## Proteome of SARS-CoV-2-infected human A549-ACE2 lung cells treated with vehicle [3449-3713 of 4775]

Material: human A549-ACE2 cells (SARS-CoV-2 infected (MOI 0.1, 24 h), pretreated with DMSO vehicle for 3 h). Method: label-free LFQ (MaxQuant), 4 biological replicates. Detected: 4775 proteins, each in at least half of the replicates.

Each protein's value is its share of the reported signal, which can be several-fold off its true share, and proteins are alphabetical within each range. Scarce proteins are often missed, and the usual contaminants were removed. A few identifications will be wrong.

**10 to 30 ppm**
• ABTB3 Ankyrin repeat- and BTB/POZ domain-containing protein 3
• ACSF3 Malonate--CoA ligase ACSF3, mitochondrial
• AFF4 AF4/FMR2 family member 4
• AGL Glycogen debranching enzyme
• AGO2 Protein argonaute-2
• ALG1 Chitobiosyldiphosphodolichol beta-mannosyltransferase
• APIP Methylthioribulose-1-phosphate dehydratase
• APPL2 DCC-interacting protein 13-beta
• ARAF Serine/threonine-protein kinase A-Raf
• ARAP1 Arf-GAP with Rho-GAP domain, ANK repeat and PH domain-containing protein 1
• ARHGAP21 Rho GTPase-activating protein 21
• ARHGEF11 Rho guanine nucleotide exchange factor 11
• ASCC1 Activating signal cointegrator 1 complex subunit 1
• ASMTL Probable bifunctional dTTP/UTP pyrophosphatase/methyltransferase protein
• ATP2C1 Calcium-transporting ATPase type 2C member 1
• ATXN3 Ataxin-3
• BAG4 BAG family molecular chaperone regulator 4
• BOLA3 BolA-like protein 3
• C12orf57 Protein C10
• C18orf32 UPF0729 protein C18orf32
• C1orf122 Uncharacterized protein C1orf122
• C1orf174 UPF0688 protein C1orf174
• CAAP1 Caspase activity and apoptosis inhibitor 1
• CBX4 E3 SUMO-protein ligase CBX4
• CCDC22 Coiled-coil domain-containing protein 22
• CCN1 CCN family member 1
• CDK13 Cyclin-dependent kinase 13
• CDK7 Cyclin-dependent kinase 7
• CDKN2AIPNL CDKN2AIP N-terminal-like protein
• CEND1 Cell cycle exit and neuronal differentiation protein 1
• CEP55 Centrosomal protein of 55 kDa
• CHAF1A Chromatin assembly factor 1 subunit A
• CHAF1B Chromatin assembly factor 1 subunit B
• CHD2 Chromodomain-helicase-DNA-binding protein 2
• CHMP6 Charged multivesicular body protein 6
• CHRAC1 Chromatin accessibility complex protein 1
• CLPTM1L Lipid scramblase CLPTM1L
• CMIP C-Maf-inducing protein
• CNOT10 CCR4-NOT transcription complex subunit 10
• COG7 Conserved oligomeric Golgi complex subunit 7
• COL4A2 Collagen alpha-2(IV) chain
• COPRS Coordinator of PRMT5 and differentiation stimulator
• COQ3 Ubiquinone biosynthesis O-methyltransferase, mitochondrial
• COQ5 2-methoxy-6-polyprenyl-1,4-benzoquinol methylase, mitochondrial
• COQ8B Atypical kinase COQ8B, mitochondrial
• CRELD2 Protein disulfide isomerase CRELD2
• CRIM1 Cysteine-rich motor neuron 1 protein
• CSNK1D/CSNK1E Casein kinase I isoform delta
• CTU1 Cytoplasmic tRNA 2-thiolation protein 1
• CTU2 Cytoplasmic tRNA 2-thiolation protein 2
• CUL5 Cullin-5
• CXorf38 Uncharacterized protein CXorf38
• CYP2S1 Cytochrome P450 2S1
• DMAP1 DNA methyltransferase 1-associated protein 1
• DNAJC21 DnaJ homolog subfamily C member 21
• DNASE2 Deoxyribonuclease-2-alpha
• DTX2 Probable E3 ubiquitin-protein ligase DTX2
• DUS3L tRNA-dihydrouridine(47) synthase [NAD(P)(+)]-like
• ELOVL1 Very long chain fatty acid elongase 1
• EMC10 ER membrane protein complex subunit 10
• EML2 Echinoderm microtubule-associated protein-like 2
• EML3 Echinoderm microtubule-associated protein-like 3
• EP400 E1A-binding protein p400
• EPB41 Protein 4.1
• EPHB2 Ephrin type-B receptor 2
• EPN2 Epsin-2
• ETFDH Electron transfer flavoprotein-ubiquinone oxidoreductase, mitochondrial
• EXOSC1 Exosome complex component CSL4
• FAM169A Soluble lamin-associated protein of 75 kDa
• FAM177A1 Protein FAM177A1
• FAM184B Protein FAM184B
• FGF2 Fibroblast growth factor 2
• FHIP2A FHF complex subunit HOOK interacting protein 2A
• FKBPL FK506-binding protein-like
• FLCN Folliculin
• FXYD2 Sodium/potassium-transporting ATPase subunit gamma
• GGH Gamma-glutamyl hydrolase
• GNL1 Guanine nucleotide-binding protein-like 1
• GPD1L Glycerol-3-phosphate dehydrogenase 1-like protein
• GPN1 GPN-loop GTPase 1
• GPR107 Protein GPR107
• GPRC5C G-protein coupled receptor family C group 5 member C
• GTF2E1 General transcription factor IIE subunit 1
• GTF2E2 Transcription initiation factor IIE subunit beta
• H6PD GDH/6PGL endoplasmic bifunctional protein
• HLA-C/HLA-B HLA class I histocompatibility antigen, C alpha chain
• HLTF Helicase-like transcription factor
• HSD17B7 3-keto-steroid reductase/17-beta-hydroxysteroid dehydrogenase 7
• HSPA13 Heat shock 70 kDa protein 13
• IFT74 Intraflagellar transport protein 74 homolog
• IKBKB Inhibitor of nuclear factor kappa-B kinase subunit beta
• IMP3 U3 small nucleolar ribonucleoprotein protein IMP3
• INCENP Inner centromere protein
• INTS13 Integrator complex subunit 13
• IRAK2 Interleukin-1 receptor-associated kinase-like 2
• IRS2 Insulin receptor substrate 2
• ISCA2 Iron-sulfur cluster assembly 2 homolog, mitochondrial
• ISY1 Pre-mRNA-splicing factor ISY1 homolog
• ITPRID2 Protein ITPRID2
• IWS1 Protein IWS1 homolog
• JAGN1 Protein jagunal homolog 1
• JAK1 Tyrosine-protein kinase JAK1
• KAT7 Histone acetyltransferase KAT7
• KIAA1143 Uncharacterized protein KIAA1143
• KIF20A Kinesin-like protein KIF20A
• KIF3A Kinesin-like protein KIF3A
• KIF3B Kinesin-like protein KIF3B
• KIN DNA/RNA-binding protein KIN17
• LCLAT1 Lysocardiolipin acyltransferase 1
• LCMT1 Leucine carboxyl methyltransferase 1
• LDAH Lipid droplet-associated hydrolase
• LEO1 RNA polymerase-associated protein LEO1
• LMF2 Lipase maturation factor 2
• LPCAT2 Lysophosphatidylcholine acyltransferase 2
• LTV1 Protein LTV1 homolog
• MAD2L1 Mitotic spindle assembly checkpoint protein MAD2A
• MANBAL Protein MANBAL
• MAP3K7 Mitogen-activated protein kinase kinase kinase 7
• MAPKAPK2 MAP kinase-activated protein kinase 2
• MECP2 Methyl-CpG-binding protein 2
• MFSD10 Major facilitator superfamily domain-containing protein 10
• MGMT Methylated-DNA--protein-cysteine methyltransferase
• MID1IP1 Mid1-interacting protein 1
• MRGBP MRG/MORF4L-binding protein
• MRPL22 Large ribosomal subunit protein uL22m
• MRPL28 Large ribosomal subunit protein bL28m
• MTERF3 Transcription termination factor 3, mitochondrial
• MUC5AC Mucin-5AC
• NCOA3 Nuclear receptor coactivator 3
• NIPSNAP3A Protein NipSnap homolog 3A
• NME3 Nucleoside diphosphate kinase 3
• NMRAL1 NmrA-like family domain-containing protein 1
• NOL10 Nucleolar protein 10
• NOP53 Ribosome biogenesis protein NOP53
• NSD3 Histone-lysine N-methyltransferase NSD3
• NT5C3A Cytosolic 5'-nucleotidase 3A
• NUDT19 Acyl-coenzyme A diphosphatase NUDT19
• NUDT9 ADP-ribose pyrophosphatase, mitochondrial
• NXT1/NXT2 NTF2-related export protein 1
• OAS1 2'-5'-oligoadenylate synthase 1
• OCRL Inositol polyphosphate 5-phosphatase OCRL
• OSTM1 Osteopetrosis-associated transmembrane protein 1
• OTUD6B Deubiquitinase OTUD6B
• P3H4 Endoplasmic reticulum protein SC65
• PACSIN3 Protein kinase C and casein kinase substrate in neurons protein 3
• PDIA5 Protein disulfide-isomerase A5
• PIH1D1 PIH1 domain-containing protein 1
• PLK1 Serine/threonine-protein kinase PLK1
• PLXND1 Plexin-D1
• PML Protein PML
• POFUT1 GDP-fucose protein O-fucosyltransferase 1
• POLA2 DNA polymerase alpha subunit B
• POLD3 DNA polymerase delta subunit 3
• POLR2G DNA-directed RNA polymerase II subunit RPB7
• POLR2I DNA-directed RNA polymerase II subunit RPB9
• POLR3C DNA-directed RNA polymerase III subunit RPC3
• POP7 Ribonuclease P protein subunit p20
• PPIC Peptidyl-prolyl cis-trans isomerase C
• PPIL4 Peptidyl-prolyl cis-trans isomerase-like 4
• PPP2R5C Serine/threonine-protein phosphatase 2A 56 kDa regulatory subunit gamma isoform
• PPT1 Palmitoyl-protein thioesterase 1
• PRAF2 PRA1 family protein 2
• PRIM2 DNA primase large subunit
• PRRC2B Protein PRRC2B
• PSEN1 Presenilin-1
• PSME4 Proteasome activator complex subunit 4
• PTGFRN Prostaglandin F2 receptor negative regulator
• QRSL1 Glutamyl-tRNA(Gln) amidotransferase subunit A, mitochondrial
• RAB22A Ras-related protein Rab-22A
• RAB3D Ras-related protein Rab-3D
• RAB9A Ras-related protein Rab-9A
• RABGEF1 Rab5 GDP/GTP exchange factor
• RANBP9 Ran-binding protein 9
• RAPH1 Ras-associated and pleckstrin homology domains-containing protein 1
• RBMS1 RNA-binding motif, single-stranded-interacting protein 1
• RING1 E3 ubiquitin-protein ligase RING1
• RIOK2 Serine/threonine-protein kinase RIO2
• RNASEH2C Ribonuclease H2 subunit C
• RNF113A E3 ubiquitin-protein ligase RNF113A
• RNF2 E3 ubiquitin-protein ligase RING2
• RP2 Protein XRP2
• RTCA RNA 3'-terminal phosphate cyclase
• SCAF1 Splicing factor, arginine/serine-rich 19
• SCML2 Sex comb on midleg-like protein 2
• SDAD1 Protein SDA1 homolog
• SENP3 Sentrin-specific protease 3
• SGPP1 Sphingosine-1-phosphate phosphatase 1
• SIRPA/SIRPB1 Tyrosine-protein phosphatase non-receptor type substrate 1
• SIRT5 NAD-dependent protein deacylase sirtuin-5, mitochondrial
• SLC35E1 Solute carrier family 35 member E1
• SLC39A14 Metal cation symporter ZIP14
• SLC44A1 Choline transporter-like protein 1
• SLIT1 Slit homolog 1 protein
• SMARCA2 SWI/SNF-related matrix-associated actin-dependent regulator of chromatin subfamily A member 2
• SMARCD1 SWI/SNF-related matrix-associated actin-dependent regulator of chromatin subfamily D member 1
• SNF8 Vacuolar-sorting protein SNF8
• SNX15 Sorting nexin-15
• SPECC1L Cytospin-A
• SPP1 Osteopontin
• SPRYD7 SPRY domain-containing protein 7
• STK26 Serine/threonine-protein kinase 26
• STK38 Serine/threonine-protein kinase 38
• STK4 Serine/threonine-protein kinase 4
• STX6 Syntaxin-6
• SUN2 SUN domain-containing protein 2
• SYVN1 E3 ubiquitin-protein ligase synoviolin
• TACC3 Transforming acidic coiled-coil-containing protein 3
• TBC1D17 TBC1 domain family member 17
• THOC5 THO complex subunit 5
• TIMELESS Protein timeless homolog
• TIMM10B Mitochondrial import inner membrane translocase subunit Tim10 B
• TMEM209 Transmembrane protein 209
• TMEM30A Cell cycle control protein 50A
• TOR1A Torsin-1A
• TOR1B Torsin-1B
• TOR3A Torsin-3A
• TRABD TraB domain-containing protein
• TRIM32 E3 ubiquitin-protein ligase TRIM32
• TRIM56 E3 ubiquitin-protein ligase TRIM56
• TRMT1 tRNA (guanine(26)-N(2))-dimethyltransferase
• TTYH3 Protein tweety homolog 3
• UBE2E1 Ubiquitin-conjugating enzyme E2 E1
• UBE2S Ubiquitin-conjugating enzyme E2 S
• UNC119B Protein unc-119 homolog B
• USP25 Ubiquitin carboxyl-terminal hydrolase 25
• UTP11 Probable U3 small nucleolar RNA-associated protein 11
• UTP6 U3 small nucleolar RNA-associated protein 6 homolog
• VEZF1 Vascular endothelial zinc finger 1
• VPS13A Intermembrane lipid transfer protein VPS13A
• VPS25 Vacuolar protein-sorting-associated protein 25
• VPS35L VPS35 endosomal protein-sorting factor-like
• VPS37A Vacuolar protein sorting-associated protein 37A
• VPS51 Vacuolar protein sorting-associated protein 51 homolog
• VPS53 Vacuolar protein sorting-associated protein 53 homolog
• WDR46 WD repeat-containing protein 46
• WDR62 WD repeat-containing protein 62
• WDR70 WD repeat-containing protein 70
• WFS1 Wolframin
• YTHDF1 YTH domain-containing family protein 1
• ZDHHC13 Palmitoyltransferase ZDHHC13
• ZFAND6 AN1-type zinc finger protein 6
• ZNF281 Zinc finger protein 281
• ZNF787 Zinc finger protein 787
• ZZEF1 Zinc finger ZZ-type and EF-hand domain-containing protein 1

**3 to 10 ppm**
• ARFGEF1 Brefeldin A-inhibited guanine nucleotide-exchange protein 1
• ARHGEF12 Rho guanine nucleotide exchange factor 12
• ARMC10 Armadillo repeat-containing protein 10
• CMC4 Cx9C motif-containing protein 4
• COMMD1 COMM domain-containing protein 1
• DUSP12 Dual specificity protein phosphatase 12
• GEMIN4 Gem-associated protein 4
• HMGA2 High mobility group protein HMGI-C
• MAP3K20 Mitogen-activated protein kinase kinase kinase 20
• MEAK7 MTOR-associated protein MEAK7
• NSD2 Histone-lysine N-methyltransferase NSD2
• SIRT1 NAD-dependent protein deacetylase sirtuin-1
• SLC4A7 Sodium bicarbonate cotransporter 3
• SPATA20 Spermatogenesis-associated protein 20
• SPG21 Maspardin
• TAB1 TGF-beta-activated kinase 1 and MAP3K7-binding protein 1
• TCAF1 TRPM8 channel-associated factor 1
• TDRD3 Tudor domain-containing protein 3
• TUSC3 Dolichyl-diphosphooligosaccharide--protein glycosyltransferase subunit TUSC3
• VAV2 Guanine nucleotide exchange factor VAV2
• ZC3H13 Zinc finger CCCH domain-containing protein 13